**Proteins of extracellular vesicles isolated from second-trimester human amniotic fluid (rows 1–168 of 3372)**

Extracellular vesicles were isolated from leftover second-trimester human amniotic fluid, collected at prenatal diagnostic amniocentesis, by size-exclusion chromatography followed by ultracentrifugation. Amniotic fluid at this stage is largely fetal urine, with contributions from fetal lung, gut and skin, so its vesicles can come from many fetal epithelia. These vesicles are being studied as a cell-free source of protective paracrine factors against oxidative stress in muscle and heart cells.

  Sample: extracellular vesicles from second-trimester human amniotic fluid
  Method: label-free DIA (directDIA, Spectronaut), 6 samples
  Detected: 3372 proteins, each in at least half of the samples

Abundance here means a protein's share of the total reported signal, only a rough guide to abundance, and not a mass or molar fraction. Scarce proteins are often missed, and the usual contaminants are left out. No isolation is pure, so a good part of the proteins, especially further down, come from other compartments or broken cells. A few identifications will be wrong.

| rank | gene | protein id | protein | amount (%) | usual location |
| --- | --- | --- | --- | --- | --- |
| 1 | DMBT1 | Q9UGM3 | Scavenger receptor cysteine-rich domain-containing protein DMBT1 | 9.6 | secreted |
| 2 | ANPEP | P15144 | Aminopeptidase N | 9.5 | cell membrane |
| 3 | SI | P14410 | Sucrase-isomaltase, intestinal | 8.1 | apical cell membrane |
| 4 | GGT1 | P19440 | Glutathione hydrolase 1 proenzyme | 2.5 | cell membrane |
| 5 | UBB | B4DV12 | Ubiquitin B | 2.3 |  |
| 6 | ACTB | P60709 | Actin, cytoplasmic 1 | 1.9 | cytoplasm and cytoskeleton |
| 7 | XPNPEP2 | O43895 | Xaa-Pro aminopeptidase 2 | 1.9 | cell membrane |
| 8 | MUC13 | Q9H3R2 | Mucin-13 | 1.7 | cell membrane and apical cell membrane |
| 9 | MUC1 | P15941 | Mucin-1 | 1.4 | apical cell membrane and secreted |
| 10 | VTN | P04004 | Vitronectin | 1.4 | secreted and extracellular space |
| 11 | SLC6A19 | Q695T7 | Sodium-dependent neutral amino acid transporter B(0)AT1 | 1.2 | cell membrane and apical cell membrane |
| 12 | RDX | P35241 | Radixin | 1.2 | cell membrane and cytoplasm |
| 13 | DPP4 | P27487 | Dipeptidyl peptidase 4 | 1.1 | secreted and cell membrane |
| 14 | MGAM2 | Q2M2H8 | Probable maltase-glucoamylase 2 | 1.1 | membrane |
| 15 | MGAM | O43451 | Maltase-glucoamylase | 0.93 | apical cell membrane |
| 16 | ACE2 | Q9BYF1 | Angiotensin-converting enzyme 2 | 0.86 | secreted and cell membrane |
| 17 | MUC5AC | P98088 | Mucin-5AC | 0.8 | secreted |
| 18 | IGSF1 | Q8N6C5 | Immunoglobulin superfamily member 1 | 0.63 | membrane and secreted |
| 19 | ANXA13 | P27216 | Annexin A13 | 0.62 | apical cell membrane and cell membrane |
| 20 | ACTBL2 | Q562R1 | Beta-actin-like protein 2 | 0.6 | cytoplasm and cytoskeleton |
| 21 | CLU | P10909 | Clusterin | 0.59 | secreted and cytoplasm |
| 22 | MME | P08473 | Neprilysin | 0.54 | cell membrane |
| 23 | CDHR5 | Q9HBB8 | Cadherin-related family member 5 | 0.52 | apical cell membrane and cell projection |
| 24 | ANXA2 | P07355 | Annexin A2 | 0.51 | secreted and extracellular space |
| 25 | FOLH1 | Q04609 | Glutamate carboxypeptidase 2 | 0.49 | cell membrane and cytoplasm |
| 26 | APOA1 | P02647 | Apolipoprotein A-I | 0.48 | secreted |
| 27 | SERPINA1 | P01009 | Alpha-1-antitrypsin | 0.48 | secreted and endoplasmic reticulum |
| 28 | MEP1A | Q16819 | Meprin A subunit alpha | 0.47 | membrane |
| 29 | GPRC5A | Q8NFJ5 | Retinoic acid-induced protein 3 | 0.45 | cell membrane and cytoplasmic vesicle membrane |
| 30 | GNB2 | P62879 | Guanine nucleotide-binding protein G(I)/G(S)/G(T) subunit beta-2 | 0.45 | cytoplasm and perinuclear region |
| 31 | EZR | P15311 | Ezrin | 0.44 | apical cell membrane and cell projection |
| 32 | GNA11 | P29992 | Guanine nucleotide-binding protein subunit alpha-11 | 0.43 | cell membrane and cytoplasm |
| 33 | GPRC5C | Q9NQ84 | G-protein coupled receptor family C group 5 member C | 0.39 | cell membrane and cytoplasmic vesicle membrane |
| 34 | ANXA4 | P09525 | Annexin A4 | 0.38 | zymogen granule membrane |
| 35 | SLC2A3 | P11169 | Solute carrier family 2, facilitated glucose transporter member 3 | 0.37 | cell membrane and perikaryon |
| 36 | NT5E | P21589 | 5'-nucleotidase | 0.37 | cell membrane |
| 37 | TSPAN8 | P19075 | Tetraspanin-8 | 0.36 | cell membrane |
| 38 | CLIC1 | O00299 | Chloride intracellular channel protein 1 | 0.35 | nucleus and cytoplasm |
| 39 | EHD1 | Q9H4M9 | EH domain-containing protein 1 | 0.35 | recycling endosome membrane and early endosome membrane |
| 40 | GNG12 | Q9UBI6 | Guanine nucleotide-binding protein G(I)/G(S)/G(O) subunit gamma-12 | 0.34 | cell membrane |
| 41 | ANXA1 | P04083 | Annexin A1 | 0.33 | nucleus and cytoplasm |
| 42 | BST1 | Q10588 | ADP-ribosyl cyclase/cyclic ADP-ribose hydrolase 2 | 0.33 | cell membrane |
| 43 | FAM151A | Q8WW52 | Protein FAM151A | 0.33 | membrane |
| 44 | CD63 | P08962 | CD63 antigen | 0.31 | cell membrane and lysosome |
| 45 | CD9 | P21926 | CD9 antigen | 0.31 | cell membrane and membrane |
| 46 | SLC44A4 | Q53GD3 | Choline transporter-like protein 4 | 0.29 | membrane and apical cell membrane |
| 47 | YWHAZ | P63104 | 14-3-3 protein zeta/delta | 0.28 | cytoplasm and melanosome |
| 48 | LCT | P09848 | Lactase/phlorizin hydrolase | 0.28 | apical cell membrane |
| 49 | HSPA8 | P11142 | Heat shock cognate 71 kDa protein | 0.28 | cytoplasm and melanosome |
| 50 | SCARB1 | Q8WTV0 | Scavenger receptor class B member 1 | 0.28 | cell membrane and membrane |
| 51 | HBG1 | P69891 | Hemoglobin subunit gamma-1 | 0.27 |  |
| 52 | FCGBP | Q9Y6R7 | IgGFc-binding protein | 0.27 | secreted |
| 53 | APOB | P04114 | Apolipoprotein B-100 | 0.27 | cytoplasm and secreted |
| 54 | C3 | P01024 | Complement C3 | 0.27 | secreted and cell surface |
| 55 | MUC5B | Q9HC84 | Mucin-5B | 0.27 | secreted |
| 56 | SDCBP | O00560 | Syntenin-1 | 0.26 | cell junction and focal adhesion |
| 57 | ACTA2 | P62736 | Actin, aortic smooth muscle | 0.26 | cytoplasm and cytoskeleton |
| 58 | SLC5A1 | P13866 | Sodium/glucose cotransporter 1 | 0.26 | apical cell membrane |
| 59 | DPEP1 | P16444 | Dipeptidase 1 | 0.26 | apical cell membrane and cell projection |
| 60 | NHERF1 | O14745 | Na(+)/H(+) exchange regulatory cofactor NHE-RF1 | 0.24 | cytoplasm and apical cell membrane |
| 61 | FABP1 | P07148 | Fatty acid-binding protein, liver | 0.24 | cytoplasm |
| 62 | EPS8L2 | Q9H6S3 | Epidermal growth factor receptor kinase substrate 8-like protein 2 | 0.24 | cytoplasm and cell projection |
| 63 | MFGE8 | Q08431 | Lactadherin | 0.24 | membrane and secreted |
| 64 | EPS8L3 | Q8TE67 | Epidermal growth factor receptor kinase substrate 8-like protein 3 | 0.24 | cytoplasm |
| 65 | RBP2 | P50120 | Retinol-binding protein 2 | 0.23 | cytoplasm |
| 66 | TMBIM1 | Q969X1 | Protein lifeguard 3 | 0.23 | membrane and lysosome |
| 67 | ARRDC1 | Q8N5I2 | Arrestin domain-containing protein 1 | 0.22 | cell membrane |
| 68 | LUM | P51884 | Lumican | 0.22 | secreted and extracellular space |
| 69 | ACE | P12821 | Angiotensin-converting enzyme | 0.22 | cell membrane and cytoplasm |
| 70 | GAPDH | P04406 | Glyceraldehyde-3-phosphate dehydrogenase | 0.22 | cytoplasm and cytosol |
| 71 | SLC22A9 | Q8IVM8 | Organic anion transporter 7 | 0.22 | basolateral cell membrane |
| 72 | CLRN3 | Q8NCR9 | Clarin-3 | 0.22 | membrane |
| 73 | ENPEP | Q07075 | Glutamyl aminopeptidase | 0.22 | cell membrane |
| 74 | PPIA | P62937 | Peptidyl-prolyl cis-trans isomerase A | 0.21 | cytoplasm and secreted |
| 75 | EHD4 | Q9H223 | EH domain-containing protein 4 | 0.21 | early endosome membrane and recycling endosome membrane |
| 76 | STOM | P27105 | Stomatin | 0.2 | cell membrane and cytoplasm |
| 77 | SDCBP2 | Q9H190 | Syntenin-2 | 0.19 | cytoplasm and nucleus |
| 78 | RAP1B | P61224 | Ras-related protein Rap-1b | 0.19 | cell membrane and cytoplasm |
| 79 | SLC15A1 | P46059 | Solute carrier family 15 member 1 | 0.19 | apical cell membrane |
| 80 | PDCD6IP | Q8WUM4 | Programmed cell death 6-interacting protein | 0.18 | cytoplasm and cytosol |
| 81 | SLC2A1 | P11166 | Solute carrier family 2, facilitated glucose transporter member 1 | 0.18 | cell membrane and melanosome |
| 82 | PFN1 | P07737 | Profilin-1 | 0.18 | cytoplasm and cytoskeleton |
| 83 | GNA12 | Q03113 | Guanine nucleotide-binding protein subunit alpha-12 | 0.18 | cell membrane and lateral cell membrane |
| 84 | ANXA11 | P50995 | Annexin A11 | 0.18 | cytoplasm and melanosome |
| 85 | SMIM22 | K7EJ46 | Small integral membrane protein 22 | 0.18 | membrane and late endosome |
| 86 | VIL1 | P09327 | Villin-1 | 0.17 | cytoplasm and cytoskeleton |
| 87 | FN1 | P02751 | Fibronectin | 0.17 | secreted and extracellular space |
| 88 | GSTA1 | P08263 | Glutathione S-transferase A1 | 0.17 | cytoplasm |
| 89 | EEF1A1/EEF1A1P5 | P68104 | Elongation factor 1-alpha 1 | 0.17 | cytoplasm and nucleus |
| 90 | PROM1 | O43490 | Prominin-1 | 0.17 | apical cell membrane and cell projection |
| 91 | CLDN6 | P56747 | Claudin-6 | 0.16 | cell junction and tight junction |
| 92 | MUC16 | Q8WXI7 | Mucin-16 | 0.15 | cell membrane and secreted |
| 93 | ANXA5 | P08758 | Annexin A5 | 0.15 |  |
| 94 | RAB11A | P62491 | Ras-related protein Rab-11A | 0.15 | cell membrane and endosome membrane |
| 95 | SLC3A1 | Q07837 | Amino acid transporter heavy chain SLC3A1 | 0.15 | cell membrane and apical cell membrane |
| 96 | NCSTN | Q92542 | Nicastrin | 0.15 | membrane and cytoplasmic vesicle membrane |
| 97 | CDC42 | P60953 | Cell division control protein 42 homolog | 0.15 | cell membrane and cytoplasm |
| 98 | IGLC2/IGLC3 | P0DOY2 | Immunoglobulin lambda constant 2 | 0.14 | secreted and cell membrane |
| 99 | RAB7A | P51149 | Ras-related protein Rab-7a | 0.14 | cytoplasmic vesicle and phagosome membrane |
| 100 | STX3 | Q13277 | Syntaxin-3 | 0.14 | apical cell membrane and nucleus |
| 101 | OLFM4 | Q6UX06 | Olfactomedin-4 | 0.13 | secreted and extracellular space |
| 102 | S100A10 | P60903 | Protein S100-A10 | 0.13 |  |
| 103 | AMBP | P02760 | Protein AMBP | 0.12 | secreted and endoplasmic reticulum |
| 104 | RHOA | P61586 | Transforming protein RhoA | 0.12 | cell membrane and cytoplasm |
| 105 | SLC5A12 | Q1EHB4 | Sodium-coupled monocarboxylate transporter 2 | 0.12 | apical cell membrane |
| 106 | MUC4 | Q99102 | Mucin-4 | 0.12 | cell membrane and secreted |
| 107 | IST1 | P53990 | IST1 homolog | 0.12 | cytoplasmic vesicle and cytoplasm |
| 108 | PKM | P14618 | Pyruvate kinase PKM | 0.12 | cytoplasm and nucleus |
| 109 | ARF3/ARF1 | P61204 | ADP-ribosylation factor 3 | 0.12 | Golgi and cytoplasm |
| 110 | MYO1A | Q9UBC5 | Unconventional myosin-Ia | 0.12 |  |
| 111 | SUSD2 | Q9UGT4 | Sushi domain-containing protein 2 | 0.12 | cell membrane |
| 112 | CFL1 | P23528 | Cofilin-1 | 0.12 | nucleus and cytoplasm |
| 113 | S100A11 | P31949 | Protein S100-A11 | 0.12 | cytoplasm and nucleus |
| 114 | ITGB1 | P05556 | Integrin beta-1 | 0.11 | cell membrane and cell projection |
| 115 | ALPI | P09923 | Intestinal-type alkaline phosphatase | 0.11 | cell membrane |
| 116 | LDHA | P00338 | L-lactate dehydrogenase A chain | 0.11 | cytoplasm |
| 117 | PRSS8 | Q16651 | Prostasin | 0.11 | cell membrane and secreted |
| 118 | H4C1 | P62805 | Histone H4 | 0.11 | nucleus and chromosome |
| 119 | LGALS4 | P56470 | Galectin-4 | 0.11 |  |
| 120 | PDZK1 | Q5T2W1 | Na(+)/H(+) exchange regulatory cofactor NHE-RF3 | 0.11 | membrane and cell membrane |
| 121 | PGK1 | P00558 | Phosphoglycerate kinase 1 | 0.11 | cytoplasm and cytosol |
| 122 | CEACAM1 | P13688 | Cell adhesion molecule CEACAM1 | 0.11 | cell membrane and lateral cell membrane |
| 123 | GSTP1 | P09211 | Glutathione S-transferase P | 0.1 | cytoplasm and mitochondrion |
| 124 | BAIAP2 | I3L4C2 | BAR/IMD domain-containing adapter protein 2 | 0.1 |  |
| 125 | SERPINE2 | P07093 | Glia-derived nexin | 0.1 | secreted and extracellular space |
| 126 | ITGA1 | P56199 | Integrin alpha-1 | 0.099 | membrane |
| 127 | VPS4B | O75351 | Vacuolar protein sorting-associated protein 4B | 0.099 | late endosome membrane |
| 128 | ENO1 | P06733 | Alpha-enolase | 0.099 | cytoplasm and cell membrane |
| 129 | SMIM24 | O75264 | Small integral membrane protein 24 | 0.098 | membrane |
| 130 | AHCY | P23526 | Adenosylhomocysteinase | 0.098 | cytoplasm and melanosome |
| 131 | HSPA1A/HSPA1B | P0DMV8 | Heat shock 70 kDa protein 1A | 0.097 | cytoplasm and nucleus |
| 132 | MYO7B | Q6PIF6 | Unconventional myosin-VIIb | 0.097 | cytoplasm and cytoskeleton |
| 133 | EPS8 | Q12929 | Epidermal growth factor receptor kinase substrate 8 | 0.096 | cytoplasm and cell cortex |
| 134 | RAB1A | P62820 | Ras-related protein Rab-1A | 0.096 | Golgi and endoplasmic reticulum |
| 135 | MYO1B | O43795 | Unconventional myosin-Ib | 0.092 |  |
| 136 | NPC1L1 | Q9UHC9 | NPC1-like intracellular cholesterol transporter 1 | 0.091 | apical cell membrane and cell membrane |
| 137 | TUBA1B | P68363 | Tubulin alpha-1B chain | 0.091 | cytoplasm and cytoskeleton |
| 138 | CD36 | P16671 | Platelet glycoprotein 4 | 0.091 | cell membrane and membrane raft |
| 139 | STK24 | Q9Y6E0 | Serine/threonine-protein kinase 24 | 0.09 | cytoplasm and nucleus |
| 140 | CLDN2 | P57739 | Claudin-2 | 0.089 | cell junction and tight junction |
| 141 | YWHAE | P62258 | 14-3-3 protein epsilon | 0.089 | nucleus and cytoplasm |
| 142 | PTPRJ | Q12913 | Receptor-type tyrosine-protein phosphatase eta | 0.089 | cell membrane and cell projection |
| 143 | IGHG2 | P01859 | Immunoglobulin heavy constant gamma 2 | 0.088 | secreted and cell membrane |
| 144 | PEBP1 | P30086 | Phosphatidylethanolamine-binding protein 1 | 0.088 | cytoplasm |
| 145 | PRDX1 | Q06830 | Peroxiredoxin-1 | 0.087 | cytoplasm and melanosome |
| 146 | ANXA3 | P12429 | Annexin A3 | 0.087 |  |
| 147 | RALB | P11234 | Ras-related protein Ral-B | 0.086 | cell membrane and midbody |
| 148 | GDI2 | P50395 | Rab GDP dissociation inhibitor beta | 0.086 | cytoplasm and membrane |
| 149 | LGALS3 | P17931 | Galectin-3 | 0.086 | cytoplasm and nucleus |
| 150 | SLC6A20 | Q9NP91 | Sodium- and chloride-dependent transporter XTRP3 | 0.086 | apical cell membrane |
| 151 | SLC44A2 | Q8IWA5 | Choline transporter-like protein 2 | 0.085 | cell membrane and mitochondrion |
| 152 | CPA1 | P15085 | Carboxypeptidase A1 | 0.085 | secreted |
| 153 | CLCA1 | A8K7I4 | Calcium-activated chloride channel regulator 1 | 0.084 | secreted and extracellular space |
| 154 | RAC1 | P63000 | Ras-related C3 botulinum toxin substrate 1 | 0.084 | cell membrane and melanosome |
| 155 | ACTN1 | P12814 | Alpha-actinin-1 | 0.083 | cytoplasm and cytoskeleton |
| 156 | AGT | P01019 | Angiotensinogen | 0.083 | secreted |
| 157 | CD55 | P08174 | Complement decay-accelerating factor | 0.08 | cell membrane and secreted |
| 158 | TSG101 | Q99816 | Tumor susceptibility gene 101 protein | 0.079 | cytoplasm and early endosome membrane |
| 159 | GPRC5B | Q9NZH0 | G-protein coupled receptor family C group 5 member B | 0.079 | cell membrane and cytoplasmic vesicle membrane |
| 160 | GNAQ | P50148 | Guanine nucleotide-binding protein G(q) subunit alpha | 0.079 | cell membrane and Golgi |
| 161 | PDCD10 | Q9BUL8 | Programmed cell death protein 10 | 0.079 | cytoplasm and Golgi |
| 162 | ABCC2 | Q92887 | ATP-binding cassette sub-family C member 2 | 0.079 | apical cell membrane |
| 163 | RAB5C | P51148 | Ras-related protein Rab-5C | 0.078 | cell membrane and early endosome membrane |
| 164 | SERPINA3 | P01011 | Alpha-1-antichymotrypsin | 0.077 | secreted |
| 165 | MELTF | P08582 | Melanotransferrin | 0.077 | cell membrane |
| 166 | PRDX6 | P30041 | Peroxiredoxin-6 | 0.076 | cytoplasm and lysosome |
| 167 | GNAI2 | P04899 | Guanine nucleotide-binding protein G(i) subunit alpha-2 | 0.074 | cytoplasm and cytoskeleton |
| 168 | CHMP1B | Q7LBR1 | Charged multivesicular body protein 1b | 0.073 | cytoplasm and cytosol |

Brush-border hydrolases and transporters lead the list: sucrase-isomaltase, maltase-glucoamylase, aminopeptidase N, meprin A, the amino-acid transporter B(0)AT1 and ACE2. These are typical of fetal intestinal and renal epithelium, which are known to shed into amniotic fluid at this stage. The vesicle tetraspanins CD63, CD9 and tetraspanin-8 are also well represented. Values are each protein's share of the total measured intensity, not absolute amounts.